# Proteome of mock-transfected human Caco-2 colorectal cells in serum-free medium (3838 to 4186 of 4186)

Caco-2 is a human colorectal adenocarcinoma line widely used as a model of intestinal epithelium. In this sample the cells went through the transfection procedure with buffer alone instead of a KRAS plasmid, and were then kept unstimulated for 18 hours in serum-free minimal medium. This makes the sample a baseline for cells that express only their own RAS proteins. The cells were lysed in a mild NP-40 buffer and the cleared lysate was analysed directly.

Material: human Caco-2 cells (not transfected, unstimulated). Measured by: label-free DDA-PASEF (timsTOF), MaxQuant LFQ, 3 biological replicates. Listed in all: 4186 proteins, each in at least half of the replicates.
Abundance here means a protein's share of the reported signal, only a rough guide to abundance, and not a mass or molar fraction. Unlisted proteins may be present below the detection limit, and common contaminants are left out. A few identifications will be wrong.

* Target of rapamycin complex subunit LST8 (MLST8)  15 ppm
* Large ribosomal subunit protein mL39 (MRPL39)  15 ppm
* Ankycorbin (RAI14)  15 ppm
* Endoplasmic reticulum transmembrane helix translocase (ATP13A1)  15 ppm
* Protein PRRC2B (PRRC2B)  15 ppm
* Suppressor of tumorigenicity 14 protein (ST14)  15 ppm
* Zinc finger protein 574 (ZNF574)  15 ppm
* Cyclin-T1 (CCNT1)  15 ppm
* Large ribosomal subunit protein uL11m (MRPL11)  15 ppm
* Torsin-1A-interacting protein 1 (TOR1AIP1)  15 ppm
* E3 ubiquitin-protein ligase RNF213 (RNF213)  15 ppm
* Protein phosphatase 1A (PPM1A)  15 ppm
* A-kinase anchor protein 13 (AKAP13)  15 ppm
* Pericentriolar material 1 protein (PCM1)  15 ppm
* E3 ubiquitin-protein ligase RNF25 (RNF25)  15 ppm
* Endoplasmic reticulum junction formation protein lunapark (LNPK)  15 ppm
* Zinc finger protein 629 (ZNF629)  15 ppm
* Histone-lysine N-methyltransferase SETD7 (SETD7)  15 ppm
* Protein phosphatase Slingshot homolog 3 (SSH3)  15 ppm
* KN motif and ankyrin repeat domain-containing protein 1 (KANK1)  15 ppm
* Microfibrillar-associated protein 1 (MFAP1)  15 ppm
* Testis-expressed protein 10 (TEX10)  15 ppm
* 1-phosphatidylinositol 4,5-bisphosphate phosphodiesterase beta-1 (PLCB1)  14 ppm
* Pseudouridylate synthase RPUSD2 (RPUSD2)  14 ppm
* V-type proton ATPase subunit d 2 (ATP6V0D2)  14 ppm, seen in 2 of 3
* Exopolyphosphatase PRUNE1 (PRUNE1)  14 ppm
* 5-cytosine rRNA methyltransferase NSUN4 (NSUN4)  14 ppm
* Serine/threonine-protein kinase MRCK beta (CDC42BPB)  14 ppm
* Mediator of RNA polymerase II transcription subunit 15 (MED15)  14 ppm
* Biogenesis of lysosome-related organelles complex 1 subunit 3 (BLOC1S3)  14 ppm, seen in 2 of 3
* Pre-mRNA-splicing regulator WTAP (WTAP)  14 ppm
* Mediator of RNA polymerase II transcription subunit 8 (MED8)  14 ppm
* Adaptin ear-binding coat-associated protein 1 (NECAP1)  14 ppm
* MORF4 family-associated protein 1 (MRFAP1)  14 ppm
* MICOS complex subunit MIC60 (IMMT)  14 ppm
* Interleukin-1 receptor-associated kinase 1 (IRAK1)  14 ppm
* Chromatin modification-related protein MEAF6 (MEAF6)  14 ppm
* Small ribosomal subunit protein uS10m (MRPS10)  14 ppm
* Coiled-coil domain-containing protein 137 (CCDC137)  14 ppm
* Clathrin light chain B (CLTB)  14 ppm
* Peptidyl-prolyl cis-trans isomerase G (PPIG)  14 ppm
* tRNA endonuclease ANKZF1 (ANKZF1)  14 ppm
* Deubiquitinase OTUD6B (OTUD6B)  14 ppm
* Lymphocyte antigen 75 (LY75)  14 ppm
* Cytochrome b-245 light chain (CYBA)  14 ppm
* Branched-chain alpha-ketoacid dehydrogenase kinase (BCKDK)  14 ppm
* Nuclear factor related to kappa-B-binding protein (NFRKB)  14 ppm, seen in 2 of 3
* Tyrosine-protein phosphatase non-receptor type 14 (PTPN14)  14 ppm
* Threonylcarbamoyl-AMP synthase (YRDC)  14 ppm
* Serine/threonine-protein phosphatase PGAM5, mitochondrial (PGAM5)  14 ppm
* NADP-dependent malic enzyme, mitochondrial (ME3)  14 ppm
* Interstitial collagenase (MMP1)  14 ppm
* Phosphorylase b kinase regulatory subunit beta (PHKB)  14 ppm, seen in 2 of 3
* DNA repair protein RAD51 homolog 1 (RAD51)  14 ppm
* NADH dehydrogenase [ubiquinone] 1 beta subcomplex subunit 9 (NDUFB9)  14 ppm
* DDB1- and CUL4-associated factor 13 (DCAF13)  14 ppm
* 7-methylguanosine phosphate-specific 5'-nucleotidase (NT5C3B)  14 ppm
* HCLS1-associated protein X-1 (HAX1)  14 ppm
* Homer protein homolog 3 (HOMER3)  14 ppm
* Polynucleotide 5'-hydroxyl-kinase NOL9 (NOL9)  14 ppm
* Histone deacetylase complex subunit SAP30 (SAP30)  14 ppm
* Checkpoint protein HUS1 (HUS1)  14 ppm
* Transducin beta-like protein 3 (TBL3)  14 ppm
* Striatin-interacting protein 1 (STRIP1)  14 ppm
* DNA-directed RNA polymerase III subunit RPC2 (POLR3B)  14 ppm
* Protein cordon-bleu (COBL)  14 ppm
* Solute carrier family 12 member 9 (SLC12A9)  14 ppm
* D-glutamate cyclase, mitochondrial (DGLUCY)  14 ppm
* NEDD4-binding protein 2 (N4BP2)  14 ppm
* Transcription factor Dp-1 (TFDP1)  14 ppm
* Armadillo-like helical domain-containing protein 3 (ARMH3)  14 ppm
* Geranylgeranyl pyrophosphate synthase (GGPS1)  14 ppm
* Epimerase family protein SDR39U1 (SDR39U1)  14 ppm
* tRNA (32-2'-O)-methyltransferase regulator THADA (THADA)  14 ppm
* Chloride channel CLIC-like protein 1 (CLCC1)  14 ppm
* Solute carrier family 35 member F2 (SLC35F2)  13 ppm
* DNA fragmentation factor subunit beta (DFFB)  13 ppm
* FHF complex subunit HOOK interacting protein 2A (FHIP2A)  13 ppm
* E3 ubiquitin-protein ligase HECTD3 (HECTD3)  13 ppm
* Protein phosphatase 1F (PPM1F)  13 ppm
* SWI/SNF-related matrix-associated actin-dependent regulator of chromatin subfamily A-like protein 1 (SMARCAL1)  13 ppm
* Transcription initiation factor TFIID subunit 4 (TAF4)  13 ppm
* Serine/threonine-protein phosphatase 6 regulatory ankyrin repeat subunit A (ANKRD28)  13 ppm
* Inositol monophosphatase 1 (IMPA1)  13 ppm
* NADH dehydrogenase [ubiquinone] 1 alpha subcomplex subunit 10, mitochondrial (NDUFA10)  13 ppm
* Serine racemase (SRR)  13 ppm
* G patch domain-containing protein 4 (GPATCH4)  13 ppm
* B-cell CLL/lymphoma 7 protein family member A (BCL7A/BCL7B)  13 ppm
* Tetratricopeptide repeat protein 17 (TTC17)  13 ppm
* Ribosome production factor 2 homolog (RPF2)  13 ppm
* Probable RNA-binding protein 23 (RBM23)  13 ppm
* Lysine-specific demethylase 9 (RSBN1)  13 ppm
* Phospholipid-transporting ATPase IH (ATP11A)  13 ppm, seen in 2 of 3
* CGG triplet repeat-binding protein 1 (CGGBP1)  13 ppm
* E3 ubiquitin-protein ligase UBR3 (UBR3)  13 ppm
* WD repeat-containing protein 41 (WDR41)  13 ppm
* Pannexin-1 (PANX1)  13 ppm
* Acyl-coenzyme A thioesterase 8 (ACOT8)  13 ppm
* Phosphatidylinositol-3,5-bisphosphate 3-phosphatase MTMR14 (MTMR14)  13 ppm
* Matrix metalloproteinase-14 (MMP14)  13 ppm
* Pre-B-cell leukemia transcription factor 1 (PBX1)  13 ppm
* Copine-7 (CPNE7)  13 ppm
* Ubiquitin carboxyl-terminal hydrolase 4 (USP4)  13 ppm
* Ubiquitin carboxyl-terminal hydrolase 48 (USP48)  13 ppm
* Proteasome assembly chaperone 4 (PSMG4)  13 ppm
* Leucine zipper transcription factor-like protein 1 (LZTFL1)  13 ppm, seen in 2 of 3
* Origin recognition complex subunit 6 (ORC6)  13 ppm
* Protein S100-A14 (S100A14)  13 ppm
* PAX-interacting protein 1 (PAXIP1)  13 ppm
* Fanconi anemia group I protein (FANCI)  13 ppm
* Zinc finger protein 638 (ZNF638)  13 ppm
* Long-chain fatty acid transport protein 3 (SLC27A3)  13 ppm
* Activating signal cointegrator 1 complex subunit 2 (ASCC2)  13 ppm
* Nucleolar protein 10 (NOL10)  13 ppm
* Mitogen-activated protein kinase kinase kinase 7 (MAP3K7)  13 ppm
* Regulator of G-protein signaling 10 (RGS10)  13 ppm
* Interleukin-6 receptor subunit beta (IL6ST)  13 ppm
* Serine/threonine-protein kinase TAO1 (TAOK1)  13 ppm
* DNA dC->dU-editing enzyme APOBEC-3B (APOBEC3B)  12 ppm
* Protein phosphatase 1 regulatory subunit 21 (PPP1R21)  12 ppm
* Leucine-rich repeat-containing protein 42 (LRRC42)  12 ppm
* T-complex protein 11-like protein 1 (TCP11L1)  12 ppm
* DNA-directed RNA polymerases I and III subunit RPAC2 (POLR1D)  12 ppm
* E1A-binding protein p400 (EP400)  12 ppm
* MAP/microtubule affinity-regulating kinase 3 (MARK3)  12 ppm
* NTF2-related export protein 1 (NXT1)  12 ppm
* (Lyso)-N-acylphosphatidylethanolamine lipase (ABHD4)  12 ppm
* Threonylcarbamoyladenosine tRNA methylthiotransferase (CDKAL1)  12 ppm
* LIM domain and actin-binding protein 1 (LIMA1)  12 ppm
* eIF-2-alpha kinase GCN2 (EIF2AK4)  12 ppm
* Probable RNA polymerase II nuclear localization protein SLC7A6OS (SLC7A6OS)  12 ppm, seen in 2 of 3
* Transmembrane protein 87B (TMEM87B)  12 ppm
* Coiled-coil domain-containing protein 9 (CCDC9)  12 ppm
* BAG family molecular chaperone regulator 4 (BAG4)  12 ppm
* GATOR2 complex protein WDR59 (WDR59)  12 ppm
* SUN domain-containing protein 2 (SUN2)  12 ppm
* Cyclin-dependent kinase 13 (CDK13)  12 ppm
* 5'-AMP-activated protein kinase subunit beta-1 (PRKAB1)  12 ppm
* rRNA N(6)-adenosine-methyltransferase METTL5 (METTL5)  12 ppm
* Large ribosomal subunit protein bL19m (MRPL19)  12 ppm
* cAMP-dependent protein kinase type I-beta regulatory subunit (PRKAR1B)  12 ppm
* Probable helicase with zinc finger domain (HELZ)  12 ppm, seen in 2 of 3
* Pre-mRNA-splicing factor SLU7 (SLU7)  12 ppm
* OTU domain-containing protein 5 (OTUD5)  12 ppm
* Spermatid perinuclear RNA-binding protein (STRBP)  12 ppm, seen in 2 of 3
* E3 ubiquitin-protein ligase RBBP6 (RBBP6)  12 ppm
* 52 kDa repressor of the inhibitor of the protein kinase (THAP12)  12 ppm
* Vacuolar protein sorting-associated protein 45 (VPS45)  12 ppm
* ATPase family gene 2 protein homolog A (AFG2A)  12 ppm
* G patch domain-containing protein 8 (GPATCH8)  12 ppm
* Serine/threonine-protein kinase 11-interacting protein (STK11IP)  12 ppm
* DNA topoisomerase 2-alpha (TOP2A)  11 ppm
* Ribosomal RNA-processing protein 8 (RRP8)  11 ppm
* Geminin (GMNN)  11 ppm
* Vesicle transport protein USE1 (USE1)  11 ppm
* Ribosomal RNA-processing protein 7 homolog A (RRP7A)  11 ppm
* Deoxynucleotidyltransferase terminal-interacting protein 1 (DNTTIP1)  11 ppm
* Disks large homolog 1 (DLG1)  11 ppm
* Thioredoxin-related transmembrane protein 4 (TMX4)  11 ppm
* Unconventional myosin-Ic (MYO1C)  11 ppm
* Long-chain fatty acid transport protein 4 (SLC27A4)  11 ppm
* TraB domain-containing protein (TRABD)  11 ppm
* Large ribosomal subunit protein uL30m (MRPL30)  11 ppm
* Golgi-resident adenosine 3',5'-bisphosphate 3'-phosphatase (BPNT2)  11 ppm, seen in 2 of 3
* Protein wntless homolog (WLS)  11 ppm
* Ubiquitin carboxyl-terminal hydrolase 16 (USP16)  11 ppm
* DNA-directed RNA polymerase III subunit RPC5 (POLR3E)  11 ppm
* G patch domain-containing protein 1 (GPATCH1)  11 ppm
* Pleckstrin homology-like domain family B member 1 (PHLDB1)  11 ppm
* Rab GTPase-binding effector protein 2 (RABEP2)  11 ppm
* GRB2-associated-binding protein 1 (GAB1)  11 ppm
* MAP7 domain-containing protein 1 (MAP7D1)  11 ppm
* Transcription initiation factor TFIID subunit 9 (TAF9/TAF9B)  11 ppm
* Histone-lysine N-methyltransferase EHMT2 (EHMT2)  11 ppm
* Rho GTPase-activating protein 4 (ARHGAP4)  11 ppm, seen in 2 of 3
* Kinetochore protein Nuf2 (NUF2)  11 ppm
* Protein ECT2 (ECT2)  11 ppm
* ADP-ribosylation factor-binding protein GGA2 (GGA2)  11 ppm
* Ras and Rab interactor 1 (RIN1)  11 ppm
* 1-acyl-sn-glycerol-3-phosphate acyltransferase beta (AGPAT2)  11 ppm
* Ribonuclease 3 (DROSHA)  11 ppm
* DNA excision repair protein ERCC-8 (ERCC8)  11 ppm
* Splicing regulator SDE2 (SDE2)  11 ppm
* Box C/D snoRNA protein 1 (ZNHIT6)  11 ppm
* Serine/threonine-protein kinase SMG1 (SMG1)  11 ppm
* NEDD4-binding protein 1 (N4BP1)  10 ppm
* Aprataxin (APTX)  10 ppm
* UV excision repair protein RAD23 homolog A (RAD23A)  10 ppm
* Phosphatidylinositol-3-phosphate phosphatase MTMR1 (MTMR1)  10 ppm
* GDP-Man:Man(3)GlcNAc(2)-PP-Dol alpha-1,2-mannosyltransferase (ALG11)  10 ppm, seen in 2 of 3
* H/ACA ribonucleoprotein complex non-core subunit NAF1 (NAF1)  10 ppm
* Spermatogenesis-defective protein 39 homolog (VIPAS39)  10 ppm
* F-BAR and double SH3 domains protein 2 (FCHSD2)  10 ppm
* Pre-mRNA-splicing factor 18 (PRPF18)  10 ppm
* Triacylglycerol hydrolase DDHD2 (DDHD2)  10 ppm
* Erlin-2 (ERLIN2)  10 ppm
* Mitochondrial antiviral-signaling protein (MAVS)  10 ppm
* Protein phosphatase 1 regulatory subunit 12C (PPP1R12C)  10 ppm
* Integrator complex subunit 4 (INTS4)  10 ppm
* Protein adenylyltransferase SelO, mitochondrial (SELENOO)  10 ppm
* Rho guanine nucleotide exchange factor 7 (ARHGEF7)  10 ppm
* Gamma-tubulin complex component 4 (TUBGCP4)  10 ppm
* Target of EGR1 protein 1 (TOE1)  10 ppm
* Dedicator of cytokinesis protein 5 (DOCK5)  10 ppm
* Spindle assembly abnormal protein 6 homolog (SASS6)  10 ppm
* Dedicator of cytokinesis protein 1 (DOCK1)  10 ppm
* Gamma-aminobutyric acid receptor-associated protein-like 2 (GABARAPL2)  10 ppm
* Spectrin beta chain, non-erythrocytic 2 (SPTBN2)  9.9 ppm
* Large ribosomal subunit protein uL3m (MRPL3)  9.9 ppm
* Integrator complex subunit 1 (INTS1)  9.9 ppm
* Tyrosine-protein kinase ABL2 (ABL2/ABL1)  9.9 ppm
* Large ribosomal subunit protein mL64 (GADD45GIP1)  9.8 ppm
* LIM domain-containing protein ajuba (AJUBA)  9.8 ppm
* SHC-transforming protein 1 (SHC1)  9.8 ppm
* Conserved oligomeric Golgi complex subunit 6 (COG6)  9.8 ppm
* Serine/threonine-protein kinase greatwall (MASTL)  9.7 ppm
* Large ribosomal subunit protein bL21m (MRPL21)  9.7 ppm
* Oxidoreductase NAD-binding domain-containing protein 1 (OXNAD1)  9.6 ppm
* Choline transporter-like protein 1 (SLC44A1)  9.5 ppm
* Nuclear cap-binding protein subunit 2 (NCBP2)  9.5 ppm
* Serine/threonine-protein kinase SIK2 (SIK2)  9.5 ppm
* NHS-like protein 3 (NHSL3)  9.5 ppm
* Alpha-(1,6)-fucosyltransferase (FUT8)  9.5 ppm
* RNA-binding protein with multiple splicing (RBPMS)  9.4 ppm
* TBC1 domain family member 17 (TBC1D17)  9.4 ppm
* Alpha-1,6-mannosyl-glycoprotein 2-beta-N-acetylglucosaminyltransferase (MGAT2)  9.4 ppm
* Ribosome biogenesis protein SLX9 homolog (SLX9)  9.4 ppm
* tRNA pseudouridine(38/39) synthase (PUS3)  9.4 ppm
* Golgin subfamily A member 1 (GOLGA1)  9.4 ppm
* B-cell CLL/lymphoma 9-like protein (BCL9L)  9.4 ppm
* cAMP-dependent protein kinase catalytic subunit gamma (PRKACG)  9.4 ppm, seen in 2 of 3
* NCK-interacting protein with SH3 domain (NCKIPSD)  9.4 ppm
* ADP-ribosylation factor-binding protein GGA1 (GGA1)  9.3 ppm
* Cysteine-rich PDZ-binding protein (CRIPT)  9.3 ppm
* Acyl-coenzyme A thioesterase MBLAC2 (MBLAC2)  9.3 ppm
* NAD(P)H oxidoreductase RTN4IP1, mitochondrial (RTN4IP1)  9.3 ppm
* Sorbin and SH3 domain-containing protein 2 (SORBS2)  9.2 ppm
* NADH dehydrogenase [ubiquinone] iron-sulfur protein 7, mitochondrial (NDUFS7)  9.2 ppm
* Tetratricopeptide repeat protein 13 (TTC13)  9.2 ppm, seen in 2 of 3
* Mothers against decapentaplegic homolog 4 (SMAD4)  9.1 ppm
* COMM domain-containing protein 10 (COMMD10)  9.1 ppm
* Deoxyhypusine synthase (DHPS)  9 ppm, seen in 2 of 3
* Arylamine N-acetyltransferase 1 (NAT1)  9 ppm, seen in 2 of 3
* Zinc finger protein ZFPM1 (ZFPM1)  8.9 ppm
* 3-hydroxyanthranilate 3,4-dioxygenase (HAAO)  8.9 ppm
* Maleylacetoacetate isomerase (GSTZ1)  8.8 ppm
* NAD(P)H dehydrogenase [quinone] 1 (NQO1)  8.8 ppm
* Kinase suppressor of Ras 1 (KSR1)  8.8 ppm, seen in 2 of 3
* Large ribosomal subunit protein uL22m (MRPL22)  8.8 ppm
* Nuclear protein AMMECR1 (AMMECR1/AMMECR1L)  8.8 ppm
* Prenylated Rab acceptor protein 1 (RABAC1)  8.7 ppm, seen in 2 of 3
* Ribosomal biogenesis protein LAS1L (LAS1L)  8.7 ppm, seen in 2 of 3
* RELT-like protein 1 (RELL1)  8.6 ppm
* E3 ubiquitin-protein ligase UBR1 (UBR1)  8.6 ppm
* Unconventional myosin-Vb (MYO5B)  8.6 ppm
* Tether containing UBX domain for GLUT4 (ASPSCR1)  8.5 ppm, seen in 2 of 3
* STING ER exit protein (STEEP1)  8.5 ppm, seen in 2 of 3
* Eukaryotic peptide chain release factor GTP-binding subunit ERF3B (GSPT2)  8.5 ppm, seen in 2 of 3
* Lipoamide acyltransferase component of branched-chain alpha-keto acid dehydrogenase complex, mitochondrial (DBT)  8.4 ppm
* Protein misato homolog 1 (MSTO1)  8.4 ppm
* INO80 complex subunit C (INO80C)  8.4 ppm, seen in 2 of 3
* Ral GTPase-activating protein subunit beta (RALGAPB)  8.4 ppm
* Aftiphilin (AFTPH)  8.4 ppm, seen in 2 of 3
* Mucosa-associated lymphoid tissue lymphoma translocation protein 1 (MALT1)  8.3 ppm, seen in 2 of 3
* Centrosomal protein of 131 kDa (CEP131)  8.3 ppm
* Suppressor APC domain-containing protein 2 (SAPCD2)  8.3 ppm
* Small kinetochore-associated protein (KNSTRN)  8.3 ppm
* Kinesin light chain 3 (KLC3)  8.2 ppm, seen in 2 of 3
* Segment polarity protein dishevelled homolog DVL-2 (DVL2/DVL3)  8.2 ppm
* 3'-5' RNA helicase YTHDC2 (YTHDC2)  8.2 ppm, seen in 2 of 3
* V-type proton ATPase 116 kDa subunit a 2 (ATP6V0A2)  8.1 ppm
* Adenomatous polyposis coli protein (APC)  8.1 ppm
* Syntaxin-17 (STX17)  8.1 ppm
* Inositol polyphosphate-4-phosphatase type I A (INPP4A)  8 ppm
* Acyl-CoA dehydrogenase family member 11 (ACAD11)  7.9 ppm, seen in 2 of 3
* Zinc finger protein 609 (ZNF609)  7.9 ppm
* FERM, ARHGEF and pleckstrin domain-containing protein 1 (FARP1)  7.8 ppm, seen in 2 of 3
* Translation factor GUF1, mitochondrial (GUF1)  7.8 ppm
* Pre-mRNA-splicing factor SYF2 (SYF2)  7.8 ppm
* BTB/POZ domain-containing protein KCTD5 (KCTD5)  7.8 ppm
* Nicastrin (NCSTN)  7.8 ppm
* Dysbindin (DTNBP1)  7.8 ppm
* Vesicle transport protein GOT1B (GOLT1B)  7.7 ppm, seen in 2 of 3
* COMM domain-containing protein 7 (COMMD7)  7.7 ppm, seen in 2 of 3
* Protein MON2 homolog (MON2)  7.7 ppm
* Monoacylglycerol lipase ABHD6 (ABHD6)  7.7 ppm
* Myocardin-related transcription factor B (MRTFB)  7.6 ppm, seen in 2 of 3
* Leucine-rich repeat-containing protein 20 (LRRC20)  7.5 ppm, seen in 2 of 3
* CTTNBP2 N-terminal-like protein (CTTNBP2NL)  7.5 ppm
* Laminin subunit gamma-2 (LAMC2)  7.5 ppm
* Cell cycle checkpoint control protein RAD9A (RAD9A)  7.4 ppm
* Fumarylacetoacetase (FAH)  7.4 ppm
* Fragile X messenger ribonucleoprotein 1 (FMR1)  7.4 ppm, seen in 2 of 3
* G2/mitotic-specific cyclin-B2 (CCNB2)  7.3 ppm
* RUS family member 1 (RUSF1)  7.2 ppm
* TBC1 domain family member 10B (TBC1D10B)  7.1 ppm
* Nucleolar protein 6 (NOL6)  6.9 ppm
* Centrosomal protein of 170 kDa (CEP170)  6.9 ppm
* Centrosomal protein of 76 kDa (CEP76)  6.9 ppm, seen in 2 of 3
* Kinesin-like protein KIF1C (KIF1C)  6.8 ppm
* Equilibrative nucleoside transporter 1 (SLC29A1)  6.8 ppm
* Transport and Golgi organization protein 6 homolog (TANGO6)  6.8 ppm
* Nucleotide sugar transporter SLC35D2 (SLC35D2)  6.7 ppm, seen in 2 of 3
* ARF GTPase-activating protein GIT1 (GIT1)  6.7 ppm, seen in 2 of 3
* Methionine synthase (MTR)  6.7 ppm
* Uncharacterized protein C1orf198 (C1orf198)  6.7 ppm, seen in 2 of 3
* Securin (PTTG1/PTTG2)  6.6 ppm
* BPTF-associated chromatin complex component 1 (BACC1)  6.6 ppm, seen in 2 of 3
* Sorcin (SRI)  6.6 ppm, seen in 2 of 3
* Short coiled-coil protein (SCOC)  6.6 ppm, seen in 2 of 3
* Complement C3 (C3)  6.6 ppm, seen in 2 of 3
* Glycerol-3-phosphate acyltransferase 4 (GPAT4)  6.5 ppm, seen in 2 of 3
* Sentrin-specific protease 6 (SENP6)  6.5 ppm, seen in 2 of 3
* Chromosome transmission fidelity protein 18 homolog (CHTF18)  6.5 ppm
* Protein SPT2 homolog (SPTY2D1)  6.4 ppm
* ADP/ATP translocase 3 (SLC25A6/SLC25A4)  6.4 ppm
* Rho guanine nucleotide exchange factor 10 (ARHGEF10)  6.3 ppm, seen in 2 of 3
* Rab-like protein 3 (RABL3)  6.3 ppm
* E3 ubiquitin-protein ligase NEDD4 (NEDD4)  6.3 ppm, seen in 2 of 3
* Endoplasmic reticulum lectin 1 (ERLEC1)  6.3 ppm
* Folylpolyglutamate synthase, mitochondrial (FPGS)  6.2 ppm
* Pseudouridylate synthase TRUB1 (TRUB1)  6.2 ppm, seen in 2 of 3
* Mitofusin-2 (MFN2)  6.2 ppm
* Dual specificity tyrosine-phosphorylation-regulated kinase 1A (DYRK1A/DYRK1B)  6.1 ppm
* Protein timeless homolog (TIMELESS)  6.1 ppm
* Zinc finger protein 22 (ZNF22)  5.8 ppm
* S1 RNA-binding domain-containing protein 1 (SRBD1)  5.8 ppm, seen in 2 of 3
* DNA polymerase epsilon subunit 2 (POLE2)  5.7 ppm, seen in 2 of 3
* Unconventional myosin-IXb (MYO9B)  5.4 ppm, seen in 2 of 3
* U3 small nucleolar RNA-associated protein 14 homolog A (UTP14A)  5.4 ppm
* Forkhead box protein O3 (FOXO3)  5.3 ppm, seen in 2 of 3
* Aryl hydrocarbon receptor (AHR)  5.3 ppm
* DNA ligase 4 (LIG4)  5.1 ppm
* Adhesion G protein-coupled receptor E5 (ADGRE5)  5 ppm
* Integrator complex subunit 9 (INTS9)  5 ppm, seen in 2 of 3
* Ribosome quality control complex subunit TCF25 (TCF25)  4.9 ppm, seen in 2 of 3
* TIMELESS-interacting protein (TIPIN)  4.8 ppm, seen in 2 of 3
* Ribosomal protein eL22-like (RPL22L1)  4.8 ppm, seen in 2 of 3
* Insulin receptor substrate 1 (IRS1)  4.8 ppm, seen in 2 of 3
* Leucine-rich repeat protein SHOC-2 (SHOC2)  4.7 ppm, seen in 2 of 3
* E3 ubiquitin-protein ligase TRIP12 (TRIP12)  4.3 ppm
* Maternal embryonic leucine zipper kinase (MELK)  4.2 ppm, seen in 2 of 3
* Ceramide synthase 4 (CERS4)  3.7 ppm
* Cleavage and polyadenylation specificity factor subunit 4 (CPSF4)  3.7 ppm, seen in 2 of 3
* GRIP and coiled-coil domain-containing protein 1 (GCC1)  3.7 ppm, seen in 2 of 3
* Coiled-coil domain-containing protein 85C (CCDC85C)  3.6 ppm, seen in 2 of 3
* Periodic tryptophan protein 2 homolog (PWP2)  3.6 ppm
* Large ribosomal subunit protein uL29m (MRPL47)  3 ppm, seen in 2 of 3
* ER lumen protein-retaining receptor 2 (KDELR2)  2.8 ppm, seen in 2 of 3